**DNAH11 – Dynein axonemal heavy chain 11, Homo sapiens**

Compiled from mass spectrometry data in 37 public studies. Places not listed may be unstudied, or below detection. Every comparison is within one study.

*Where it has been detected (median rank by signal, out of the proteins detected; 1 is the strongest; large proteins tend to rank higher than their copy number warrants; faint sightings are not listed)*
  small airway; rank 280 of 2600 (1 study)
  lymph node; rank 250 of 2000 (1 study)
  epithelium overlying fibroblastic foci; rank 300 of 2500 (1 study)
  MO3.13 cells; rank 360 of 1700 (2 studies, 170 to 540)
  KM12L4a cells; rank 760 of 5600 (1 study)
  honeycomb cyst airway; rank 640 of 3500 (1 study)
  nasal epithelium ALI culture; rank 770 of 4300 (1 study)
  stool; rank 230 of 370 (1 study)
  nasal epithelium ALI culture (Homo sapiens with Severe acute respiratory syndrome coronavirus 2); rank 810 of 4300 (1 study)
  alveoli; rank 630 of 1400 (1 study)
  lymphoma cell lines; rank 2400 of 9100 (1 study)
  mesenchymal stem cells; rank 1500 of 3300 (1 study)
  bronchial epithelial cells; rank 1700 of 3700 (1 study)
  A431/CCKBR cells; rank 1800 of 3500 (1 study)
  bronchoalveolar lavage fluid; rank 2100 of 4600 (1 study)
  PC-3 cells; rank 2800 of 7200 (2 studies, 2300 to 3200)
  THP-1 macrophages; rank 2600 of 5900 (2 studies, 780 to 4500)
  THP-1 macrophages (Homo sapiens with Vaccinia virus); rank 3000 of 7200 (1 study)
  left ventricle; rank 2700 of 5800 (2 studies, 2100 to 3300)
  OCI-AML3 cells; rank 2300 of 4100 (1 study)
  pancreatic cancer cells; rank 2300 of 4000 (1 study)
  breast tumor; rank 2100 of 3200 (1 study)
  liver; rank 2600 of 4500 (2 studies, 1800 to 3500)
  T cells; rank 2500 of 3700 (1 study)
  ovarian tumor; rank 3800 of 6400 (1 study)
  KCNR cells; rank 5000 of 8700 (1 study)
  A549-hACE2 cells (Homo sapiens with Severe acute respiratory syndrome coronavirus 2); rank 4600 of 6700 (1 study)
  MIA PaCa-2 cells; rank 5200 of 8600 (1 study)
  placenta barrier model; rank 4800 of 7000 (1 study)
  glioblastoma; rank 5200 of 8300 (2 studies, 3300 to 7100)
  A549-hACE2 cells; rank 4700 of 6700 (1 study)
  SW1463 cells; rank 5500 of 8600 (1 study)
  MAST109 cells; rank 5800 of 8700 (1 study)
  iPSC-derived macrophages; rank 6100 of 9100 (1 study)
  Mast97 cells; rank 6000 of 8700 (1 study)

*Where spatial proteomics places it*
  cytosol; NCI-H1975 cells

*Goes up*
  alpha variant SARS-CoV-2 (7 days) vs not infected — human Calu-3 lung adenocarcinoma cells — 2.1x (n=3)
  Ngn2-induced neurons (18 days) vs hiPSCs — human hiPSC-derived Ngn2-induced neurons vs human hiPSCs — 6.3x (n=2)
  MVA infection (12 h) vs mock-infected (12 h) — PMA-differentiated human THP-1 macrophages — 3.6x (n=2)
  MVA infection with cytosine arabinoside (12 h) vs mock-infected (12 h) — PMA-differentiated human THP-1 macrophages — 3.6x (n=2)
  heat-inactivated MVA (12 h) vs mock-infected (12 h) — PMA-differentiated human THP-1 macrophages — 1.6x (n=2)

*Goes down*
  STM METTL3 inhibitor vs DMSO — cultured human cells — 1.4x (n=4)

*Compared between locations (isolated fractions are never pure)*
  FOXJ1-positive vs FOXJ1-negative epithelium — laser-microdissected epithelial cells from human fallopian tube lesions and high-grade serous carcinoma — 2.8x higher (n=25)